**Methanococcus maripaludis argH – Argininosuccinate lyase**

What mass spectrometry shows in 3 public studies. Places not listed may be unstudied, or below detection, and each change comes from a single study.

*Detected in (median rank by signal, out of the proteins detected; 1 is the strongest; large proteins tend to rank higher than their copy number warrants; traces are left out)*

cultured cells: no. 420 of 730 (3 studies, 380 to 490)
cultured cells (Methanococcus maripaludis with Desulfovibrio vulgaris): no. 1900 of 3000 (1 study)

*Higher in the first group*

HR2 coculture sample 300 vs ancestral coculture, in syntrophic coculture of Methanococcus maripaludis and Desulfovibrio vulgaris: 2.4× (n=5)